## Zymomonas mobilis DUF4167 domain-containing protein (ZMO1511)

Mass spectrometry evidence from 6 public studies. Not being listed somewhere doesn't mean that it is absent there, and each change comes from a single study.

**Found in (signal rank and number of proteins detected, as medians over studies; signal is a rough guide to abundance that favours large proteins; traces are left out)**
- cultured cells | no. 380 of 1500 (6 studies, 260 to 540)

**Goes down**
- cellobiose-adapted growth vs glucose growth — cell pellets of Zymomonas mobilis ZM4 expressing Caulobacter crescentus glycosyl hydrolase GH3 — 2.8x (n=3)
- aerobic vs anaerobic growth, rich medium, stationary phase — Zymomonas mobilis ZM4 cells grown in rich medium with glucose — 2x (n=3)
- minimal vs rich medium, anaerobic, stationary phase — Zymomonas mobilis ZM4 cells grown in minimal medium with glucose vs Zymomonas mobilis ZM4 cells grown in rich medium with glucose — 1.7x (n=3)
- 6 h vs first sample during ammonium-limited shift to N2 fixation — anaerobic minimal-medium cultures of Zymomonas mobilis ZM4 grown on glucose — 1.8x (n=3)
- 0.3 M ethanol vs untreated minimal medium — Zymomonas mobilis ZM4 cultures grown anaerobically — 1.5x (n=3)
- 0.6 M ethanol vs untreated minimal medium — Zymomonas mobilis ZM4 cultures grown anaerobically — 1.6x (n=3)
- 0.8 M ethanol vs untreated minimal medium — Zymomonas mobilis ZM4 cultures grown anaerobically — 1.9x (n=3)
- 0.1 M isobutanol vs untreated minimal medium — Zymomonas mobilis ZM4 cultures grown anaerobically — 1.6x (n=4)
- 0.15 M isobutanol vs untreated minimal medium — Zymomonas mobilis ZM4 cultures grown anaerobically — 2.2x (n=4)